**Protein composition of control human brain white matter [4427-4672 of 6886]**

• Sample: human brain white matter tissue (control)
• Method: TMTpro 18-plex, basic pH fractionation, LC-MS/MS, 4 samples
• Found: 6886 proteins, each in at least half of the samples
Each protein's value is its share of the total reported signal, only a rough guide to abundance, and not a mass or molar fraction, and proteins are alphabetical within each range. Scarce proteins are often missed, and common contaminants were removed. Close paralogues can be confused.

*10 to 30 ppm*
• ADCYAP1R1
• ADPGK
• ADPRHL1
• AMDHD2
• AMN1
• AMZ2
• ANO4
• ANTXR1
• AQR
• ARC
• ARHGAP25
• ASF1A
• ASTN2
• ATRNL1
• BAALC
• BBS7
• BCAS2
• BIRC2
• BSDC1
• BUD31
• C19orf12
• C7
• CARS2
• CASKIN2
• CAVIN3
• CCDC25
• CCDC50
• CCZ1B
• CD14
• CDC27
• CFAP298-TCP10L
• CHCHD2
• CHERP
• CHMP1A
• CLSTN3
• CLYBL
• CMC1
• COBL
• COMMD5
• COMMD6
• COPZ1
• CRLF3
• CSNK1G1
• CSTF1
• CTIF
• CYP7B1
• CYTH2
• DACT3
• DAD1
• DCC
• DCN
• DCUN1D3
• DDX28
• DENND1A
• DENND5B
• DEPDC5
• DHCR24
• DIAPH2
• DNAH5
• DNAH8
• DNAJC12
• DNLZ
• DYNC2H1
• EDNRB
• EFNB2
• ENO3
• ENPP5
• EPHB3
• ERC1
• FAM107B
• FAM234B
• FASTKD5
• FBXO6
• FGD4
• FGGY
• FKBP1B
• FRMPD4
• FUCA1
• GALNT16
• GATB
• GIT2
• GLDC
• GNG4
• GNPAT
• GRN
• GTPBP4
• H1-2
• HDAC5
• HK2
• HMBS
• HOMER3
• HSP90AB4P
• ICAM1
• IGHV5-10-1
• IGLV1-47
• INTS1
• ITGA3
• KCNAB1
• KCTD1
• KIAA0930
• KSR2
• LCLAT1
• LEMD3
• LLGL2
• LONRF2
• LRRC4C
• LRRC75A
• LRRK2
• LSM7
• LSM8
• LYSMD1
• MAEA
• MAGED4
• MAPK8
• MARS2
• MAVS
• MCC
• MDP1
• MIB2
• MICAL1
• MIPEP
• MOB3B
• MRPL27
• MRPS10
• MRPS12
• MT-ND4
• MTCL1
• MUL1
• NAA80
• NDUFAF1
• NIBAN2
• NRGN
• NRN1
• NTNG2
• NUDT18
• NUDT9
• NUP50
• NWD2
• NYAP1
• PAAF1
• PABPC1L2A
• PALD1
• PANK1
• PCNP
• PDCL
• PDF
• PDGFRB
• PDK1
• PELP1
• PI4KB
• PIP4P2
• PIPOX
• PLGRKT
• PNCK
• PNKD
• PNKP
• PODXL
• POLR2E
• PPCDC
• PRKCZ
• PRPF38A
• PRRC1
• PTDSS1
• PTK7
• PTMS
• RAB11FIP2
• RAB2B
• RAB3B
• RAC3
• RASSF2
• RBKS
• RBM45
• RETREG1
• RETSAT
• RIPK1
• RIPK2
• RNF25
• RNF31
• ROBO1
• RPL38
• RRAS
• RTL8C
• RWDD1
• S100A16
• S1PR1
• SAR1B
• SEC61B
• SELENOW
• SFXN4
• SGK2
• SIK2
• SLC22A23
• SLC25A36
• SLC9A7
• SLIT2
• SMG6
• SMIM12
• SNX24
• SNX29
• SON
• SPARC
• SPATA2
• SPG11
• SPHKAP
• SPOCK2
• SRSF11
• STARD13
• SUMF2
• SUSD2
• SV2C
• SYT4
• TBL2
• TDRD7
• TESK2
• THOC3
• TIMM10
• TMCC1
• TMCC3
• TMEM9
• TMTC3
• TMX2
• TOR1AIP1
• TPRKB
• TREX1
• TRMT2A
• TRPM3
• TSC22D2
• TSC22D4
• TTL
• TTR
• TUBA3D
• UBE4B
• UFSP2
• UNC45A
• USP20
• USP35
• USP39
• VARS2
• VASP
• WDSUB1
• WIPF3
• XPNPEP3
• YLPM1
• ZCCHC17
• ZEB2
• ZNF512